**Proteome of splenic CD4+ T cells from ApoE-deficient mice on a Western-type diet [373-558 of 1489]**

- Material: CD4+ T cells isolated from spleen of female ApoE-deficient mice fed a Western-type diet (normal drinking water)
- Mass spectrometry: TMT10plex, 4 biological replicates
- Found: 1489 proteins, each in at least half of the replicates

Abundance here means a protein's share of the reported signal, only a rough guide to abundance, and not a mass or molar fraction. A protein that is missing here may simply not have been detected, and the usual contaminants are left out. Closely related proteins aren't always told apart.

| rank | gene | protein id | name | abundance (%) |
| --- | --- | --- | --- | --- |
| 373 | Tpm4 | Q6IRU2 | Tropomyosin alpha-4 chain | 0.066 |
| 374 | Evl | P70429 | Ena/VASP-like protein | 0.065 |
| 375 | Etfa | Q99LC5 | Electron transfer flavoprotein subunit alpha, mitochondrial | 0.065 |
| 376 | Pdia4 | P08003 | Protein disulfide-isomerase A4 | 0.065 |
| 377 | Ifi35 | Q9D8C4 | Interferon-induced 35 kDa protein homolog | 0.065 |
| 378 | Atox1 | O08997 | Copper transport protein ATOX1 | 0.064 |
| 379 | Rab1b | Q9D1G1 | Ras-related protein Rab-1B | 0.064 |
| 380 | Psma6 | Q9QUM9 | Proteasome subunit alpha type-6 | 0.063 |
| 381 | Psmd11 | Q8BG32 | 26S proteasome non-ATPase regulatory subunit 11 | 0.063 |
| 382 | Tmod3 | Q9JHJ0 | Tropomodulin-3 | 0.063 |
| 383 | Psmd5 | Q8BJY1 | 26S proteasome non-ATPase regulatory subunit 5 | 0.063 |
| 384 | Ubtf | P25976 | Nucleolar transcription factor 1 | 0.063 |
| 385 | Dcps | Q9DAR7 | m7GpppX diphosphatase | 0.063 |
| 386 | Snrpa | Q62189 | U1 small nuclear ribonucleoprotein A | 0.062 |
| 387 | Rhog | P84096 | Rho-related GTP-binding protein RhoG | 0.062 |
| 388 | Hars1 | Q61035 | Histidine--tRNA ligase, cytoplasmic | 0.062 |
| 389 | Tpm3 | E9Q7Q3 | Tropomyosin alpha-3 chain | 0.062 |
| 390 | Cse1l | Q9ERK4 | Exportin-2 | 0.062 |
| 391 | Elob | P62869 | Elongin-B | 0.062 |
| 392 | Rap1b/Rap1a | Q99JI6 | Ras-related protein Rap-1b | 0.062 |
| 393 | Ewsr1 | Q61545 | RNA-binding protein EWS | 0.062 |
| 394 | Fnbp1 | Q80TY0 | Formin-binding protein 1 | 0.062 |
| 395 | Me2 | Q99KE1 | NAD-dependent malic enzyme, mitochondrial | 0.061 |
| 396 | Tapbp | Q9R233 | Tapasin | 0.061 |
| 397 | Prkcsh | O08795 | Glucosidase 2 subunit beta | 0.061 |
| 398 | Capn1 | O35350 | Calpain-1 catalytic subunit | 0.061 |
| 399 | Ahnak | E9Q616 | AHNAK nucleoprotein (desmoyokin) | 0.06 |
| 400 | Ddx46 | Q569Z5 | Probable ATP-dependent RNA helicase DDX46 | 0.06 |
| 401 | Rps16 | P14131 | Small ribosomal subunit protein uS9 | 0.06 |
| 402 | Rpl19 | P84099 | Large ribosomal subunit protein eL19 | 0.06 |
| 403 | Septin9 | Q80UG5 | Septin-9 | 0.06 |
| 404 | Ppp2ca | P63330 | Serine/threonine-protein phosphatase 2A catalytic subunit alpha isoform | 0.059 |
| 405 | Dnaja1 | P63037 | DnaJ homolog subfamily A member 1 | 0.059 |
| 406 | Fermt3 | Q8K1B8 | Fermitin family homolog 3 | 0.059 |
| 407 | Tsn | Q62348 | Translin | 0.059 |
| 408 | Mthfd1l | Q3V3R1 | Monofunctional C1-tetrahydrofolate synthase, mitochondrial | 0.059 |
| 409 | Thy1 | P01831 | Thy-1 membrane glycoprotein | 0.059 |
| 410 | Mtco2 | P00405 | Cytochrome c oxidase subunit 2 | 0.058 |
| 411 | Ube2d2/Ube2d3 | P62838 | Ubiquitin-conjugating enzyme E2 D2 | 0.058 |
| 412 | Nherf1 | P70441 | Na(+)/H(+) exchange regulatory cofactor NHE-RF1 | 0.058 |
| 413 | Cltc | Q68FD5 | Clathrin heavy chain 1 | 0.058 |
| 414 | Mif | P34884 | Macrophage migration inhibitory factor | 0.058 |
| 415 | Pgd | Q9DCD0 | 6-phosphogluconate dehydrogenase, decarboxylating | 0.058 |
| 416 | H1-0 | P10922 | Histone H1.0 | 0.058 |
| 417 | Rpl18a | P62717 | Large ribosomal subunit protein eL20 | 0.057 |
| 418 | Fbl | P35550 | rRNA 2'-O-methyltransferase fibrillarin | 0.057 |
| 419 | Anp32b | Q9EST5 | Acidic leucine-rich nuclear phosphoprotein 32 family member B | 0.057 |
| 420 | St13 | Q99L47 | Hsc70-interacting protein | 0.057 |
| 421 | S100a4 | P07091 | Protein S100-A4 | 0.057 |
| 422 | Atp5pb | Q9CQQ7 | ATP synthase peripheral stalk subunit b, mitochondrial | 0.057 |
| 423 | Elavl1 | P70372 | ELAV-like protein 1 | 0.057 |
| 424 | Fyb1 | O35601 | FYN-binding protein 1 | 0.056 |
| 425 | Aldh9a1 | Q9JLJ2 | 4-trimethylaminobutyraldehyde dehydrogenase | 0.056 |
| 426 | Raly | Q64012 | RNA-binding protein Raly | 0.056 |
| 427 | Rbmxl1 | Q91VM5 | RNA binding motif protein, X-linked-like-1 | 0.056 |
| 428 | Anxa2 | P07356 | Annexin A2 | 0.056 |
| 429 | Dlst | Q9D2G2 | Dihydrolipoyllysine-residue succinyltransferase component of 2-oxoglutarate dehydrogenase complex, mitochondrial | 0.055 |
| 430 | Rgs10 | Q9CQE5 | Regulator of G-protein signaling 10 | 0.055 |
| 431 | Sod2 | P09671 | Superoxide dismutase [Mn], mitochondrial | 0.054 |
| 432 | Casp8 | O89110 | Caspase-8 | 0.054 |
| 433 | Pa2g4 | P50580 | Proliferation-associated protein 2G4 | 0.054 |
| 434 | Myo1g | Q5SUA5 | Unconventional myosin-Ig | 0.053 |
| 435 | H2ax | P27661 | Histone H2AX | 0.053 |
| 436 | Psma1 | Q9R1P4 | Proteasome subunit alpha type-1 | 0.053 |
| 437 | Pfas | Q5SUR0 | Phosphoribosylformylglycinamidine synthase | 0.053 |
| 438 | Rpl36a | P83882 | Large ribosomal subunit protein eL42 | 0.053 |
| 439 | Hsph1 | Q61699 | Heat shock protein 105 kDa | 0.053 |
| 440 | Sars1 | P26638 | Serine--tRNA ligase, cytoplasmic | 0.053 |
| 441 | Actl6a | Q9Z2N8 | Actin-like protein 6A | 0.053 |
| 442 | Akr1a1 | Q9JII6 | Aldo-keto reductase family 1 member A1 | 0.052 |
| 443 | Srrt | Q99MR6 | Serrate RNA effector molecule homolog | 0.052 |
| 444 | Eftud2 | O08810 | 116 kDa U5 small nuclear ribonucleoprotein component | 0.052 |
| 445 | Acly | Q91V92 | ATP-citrate synthase | 0.052 |
| 446 | Ywhaq | P68254 | 14-3-3 protein theta | 0.052 |
| 447 | Idh2 | P54071 | Isocitrate dehydrogenase [NADP], mitochondrial | 0.052 |
| 448 | Got2 | P05202 | Aspartate aminotransferase, mitochondrial | 0.052 |
| 449 | Capg | P24452 | Macrophage-capping protein | 0.052 |
| 450 | Rbm8a | Q9CWZ3 | RNA-binding protein 8A | 0.052 |
| 451 | Copa | Q8CIE6 | Coatomer subunit alpha | 0.052 |
| 452 | Pdha1 | P35486 | Pyruvate dehydrogenase E1 component subunit alpha, somatic form, mitochondrial | 0.051 |
| 453 | Cyb5a | P56395 | Cytochrome b5 | 0.051 |
| 454 | Spr | Q64105 | Sepiapterin reductase | 0.051 |
| 455 | Ube2l3 | P68037 | Ubiquitin-conjugating enzyme E2 L3 | 0.051 |
| 456 | Rpl31 | P62900 | Large ribosomal subunit protein eL31 | 0.051 |
| 457 | Sucla2 | Q9Z2I9 | Succinate--CoA ligase [ADP-forming] subunit beta, mitochondrial | 0.051 |
| 458 | Adk | P55264 | Adenosine kinase | 0.051 |
| 459 | Rtcb | Q99LF4 | RNA-splicing ligase RtcB homolog | 0.051 |
| 460 | Mta2 | Q9R190 | Metastasis-associated protein MTA2 | 0.051 |
| 461 | Smarca5 | Q91ZW3 | SWI/SNF-related matrix-associated actin-dependent regulator of chromatin subfamily A member 5 | 0.05 |
| 462 | Nutf2 | P61971 | Nuclear transport factor 2 | 0.05 |
| 463 | Sf3b2 | Q3UJB0 | Splicing factor 3B subunit 2 | 0.05 |
| 464 | Glo1 | Q9CPU0 | Lactoylglutathione lyase | 0.05 |
| 465 | Rps23 | P62267 | Small ribosomal subunit protein uS12 | 0.05 |
| 466 | Ldhb | P16125 | L-lactate dehydrogenase B chain | 0.05 |
| 467 | Adsl | P54822 | Adenylosuccinate lyase | 0.05 |
| 468 | Srsf2 | Q62093 | Serine/arginine-rich splicing factor 2 | 0.05 |
| 469 | Rps24 | P62849 | Small ribosomal subunit protein eS24 | 0.05 |
| 470 | Magohb/Magoh | Q9CQL1 | Protein mago nashi homolog 2 | 0.05 |
| 471 | Sdha | Q8K2B3 | Succinate dehydrogenase [ubiquinone] flavoprotein subunit, mitochondrial | 0.05 |
| 472 | Dnm2 | P39054 | Dynamin-2 | 0.05 |
| 473 | Mthfd1 | Q922D8 | C-1-tetrahydrofolate synthase, cytoplasmic | 0.049 |
| 474 | Pycard | Q9EPB4 | Apoptosis-associated speck-like protein containing a CARD | 0.049 |
| 475 | Tomm34 | Q9CYG7 | Mitochondrial import receptor subunit TOM34 | 0.049 |
| 476 | Rpl10/Rpl10l | Q6ZWV3 | Large ribosomal subunit protein uL16 | 0.049 |
| 477 | Rbbp7 | Q60973 | Histone-binding protein RBBP7 | 0.049 |
| 478 | Rps10 | P63325 | Small ribosomal subunit protein eS10 | 0.049 |
| 479 | Hmgn2 | P09602 | Non-histone chromosomal protein HMG-17 | 0.049 |
| 480 | Impa1 | O55023 | Inositol monophosphatase 1 | 0.048 |
| 481 | Uqcrq | Q9CQ69 | Cytochrome b-c1 complex subunit 8 | 0.048 |
| 482 | Phb2 | O35129 | Prohibitin-2 | 0.048 |
| 483 | Sbds | P70122 | Ribosome maturation protein SBDS | 0.048 |
| 484 | Twf2 | Q9Z0P5 | Twinfilin-2 | 0.048 |
| 485 | Dhx15 | O35286 | ATP-dependent RNA helicase DHX15 | 0.048 |
| 486 | Tfam | P40630 | Transcription factor A, mitochondrial | 0.048 |
| 487 | Mat2a | Q3THS6 | S-adenosylmethionine synthase isoform type-2 | 0.048 |
| 488 | Tap1 | P21958 | Antigen peptide transporter 1 | 0.048 |
| 489 | Rprd1b | Q9CSU0 | Regulation of nuclear pre-mRNA domain-containing protein 1B | 0.048 |
| 490 | Srsf4 | Q8VE97 | Serine/arginine-rich splicing factor 4 | 0.048 |
| 491 | Eif3c | Q8R1B4 | Eukaryotic translation initiation factor 3 subunit C | 0.047 |
| 492 | Rpl34 | Q9D1R9 | Large ribosomal subunit protein eL34 | 0.047 |
| 493 | Capns1 | O88456 | Calpain small subunit 1 | 0.047 |
| 494 | Psmb2 | Q9R1P3 | Proteasome subunit beta type-2 | 0.047 |
| 495 | Rpl9 | P51410 | Large ribosomal subunit protein uL6 | 0.047 |
| 496 | Trir | Q9D735 | Telomerase RNA component interacting RNase | 0.047 |
| 497 | Atp1a1 | Q8VDN2 | Sodium/potassium-transporting ATPase subunit alpha-1 | 0.047 |
| 498 | Ehd3 | Q9QXY6 | EH domain-containing protein 3 | 0.047 |
| 499 | Nolc1 | E9Q5C9 | Nucleolar and coiled-body phosphoprotein 1 | 0.047 |
| 500 | Septin7 | O55131 | Septin-7 | 0.046 |
| 501 | Rac1/Rac3 | P63001 | Ras-related C3 botulinum toxin substrate 1 | 0.046 |
| 502 | Psmb10 | O35955 | Proteasome subunit beta type-10 | 0.046 |
| 503 | Fkbp3 | Q62446 | Peptidyl-prolyl cis-trans isomerase FKBP3 | 0.046 |
| 504 | Hcfc1 | Q61191 | Host cell factor 1 | 0.046 |
| 505 | H2-K1/H2-D1 | P01901 | H-2 class I histocompatibility antigen, K-B alpha chain | 0.046 |
| 506 | Dpp3 | Q99KK7 | Dipeptidyl peptidase 3 | 0.045 |
| 507 | Cacybp | Q9CXW3 | Calcyclin-binding protein | 0.045 |
| 508 | Top1 | Q04750 | DNA topoisomerase 1 | 0.045 |
| 509 | Eci1 | P42125 | Enoyl-CoA delta isomerase 1, mitochondrial | 0.045 |
| 510 | Ahsa1 | Q8BK64 | Activator of 90 kDa heat shock protein ATPase homolog 1 | 0.045 |
| 511 | Arpc3 | Q9JM76 | Actin-related protein 2/3 complex subunit 3 | 0.045 |
| 512 | Hint1 | P70349 | Adenosine 5'-monophosphoramidase HINT1 | 0.045 |
| 513 | Ruvbl2 | Q9WTM5 | RuvB-like 2 | 0.044 |
| 514 | Cox6c | Q9CPQ1 | Cytochrome c oxidase subunit 6C | 0.044 |
| 515 | Lck | P06240 | Proto-oncogene tyrosine-protein kinase LCK | 0.044 |
| 516 | Pcna | P17918 | Proliferating cell nuclear antigen | 0.044 |
| 517 | Dynll2 | Q9D0M5 | Dynein light chain 2, cytoplasmic | 0.044 |
| 518 | Api5 | O35841 | Apoptosis inhibitor 5 | 0.044 |
| 519 | Csrp1 | P97315 | Cysteine and glycine-rich protein 1 | 0.043 |
| 520 | Rpl26 | P61255 | Large ribosomal subunit protein uL24 | 0.043 |
| 521 | Hdac1 | O09106 | Histone deacetylase 1 | 0.043 |
| 522 | Pdlim1 | O70400 | PDZ and LIM domain protein 1 | 0.043 |
| 523 | Sec11a | Q9R0P6 | Signal peptidase complex catalytic subunit SEC11A | 0.043 |
| 524 | Letm1 | Q9Z2I0 | Mitochondrial proton/calcium exchanger protein | 0.043 |
| 525 | Cpne1 | Q8C166 | Copine-1 | 0.043 |
| 526 | Mndal | D0QMC3 | Myeloid cell nuclear differentiation antigen-like protein | 0.043 |
| 527 | Tcea1 | P10711 | Transcription elongation factor A protein 1 | 0.043 |
| 528 | Thrap3 | Q569Z6 | Thyroid hormone receptor-associated protein 3 | 0.043 |
| 529 | Rab7a | P51150 | Ras-related protein Rab-7a | 0.043 |
| 530 | Aprt | P08030 | Adenine phosphoribosyltransferase | 0.043 |
| 531 | Rps15a | P62245 | Small ribosomal subunit protein uS8 | 0.042 |
| 532 | Prpf19 | Q99KP6 | Pre-mRNA-processing factor 19 | 0.042 |
| 533 | Dbi | P31786 | Acyl-CoA-binding protein | 0.042 |
| 534 | Rangap1 | P46061 | Ran GTPase-activating protein 1 | 0.042 |
| 535 | Ctsd | P18242 | Cathepsin D | 0.042 |
| 536 | Mtarc2 | Q922Q1 | Mitochondrial amidoxime reducing component 2 | 0.042 |
| 537 | Esd | Q9R0P3 | S-formylglutathione hydrolase | 0.042 |
| 538 | Isoc1 | Q91V64 | Isochorismatase domain-containing protein 1 | 0.042 |
| 539 | Rpl22 | P67984 | Large ribosomal subunit protein eL22 | 0.042 |
| 540 | Tbl1xr1/Tbl1x | Q8BHJ5 | F-box-like/WD repeat-containing protein TBL1XR1 | 0.042 |
| 541 | Eif3b | Q8JZQ9 | Eukaryotic translation initiation factor 3 subunit B | 0.042 |
| 542 | Ptma | P26350 | Prothymosin alpha | 0.041 |
| 543 | Mars1 | Q68FL6 | Methionine--tRNA ligase, cytoplasmic | 0.041 |
| 544 | Sf1 | Q64213 | Splicing factor 1 | 0.041 |
| 545 | Rps14 | P62264 | Small ribosomal subunit protein uS11 | 0.041 |
| 546 | Arl6ip5 | Q8R5J9 | PRA1 family protein 3 | 0.041 |
| 547 | B2m | P01887 | Beta-2-microglobulin | 0.041 |
| 548 | Safb | D3YXK2 | Scaffold attachment factor B1 | 0.041 |
| 549 | Erp29 | P57759 | Endoplasmic reticulum resident protein 29 | 0.041 |
| 550 | Rpl37 | Q9D823 | Large ribosomal subunit protein eL37 | 0.041 |
| 551 | Eif3j1/Eif3j2 | Q3UGC7 | Eukaryotic translation initiation factor 3 subunit J-A | 0.041 |
| 552 | Ndufb10 | Q9DCS9 | NADH dehydrogenase [ubiquinone] 1 beta subcomplex subunit 10 | 0.04 |
| 553 | Psma4 | Q9R1P0 | Proteasome subunit alpha type-4 | 0.04 |
| 554 | Eif2s1 | Q6ZWX6 | Eukaryotic translation initiation factor 2 subunit 1 | 0.04 |
| 555 | Rigi | Q6Q899 | Antiviral innate immune response receptor RIG-I | 0.04 |
| 556 | Uqcrb | Q9D855 | Cytochrome b-c1 complex subunit 7 | 0.04 |
| 557 | Parp1 | P11103 | Poly [ADP-ribose] polymerase 1 | 0.04 |
| 558 | Nudt21 | Q9CQF3 | Cleavage and polyadenylation specificity factor subunit 5 | 0.04 |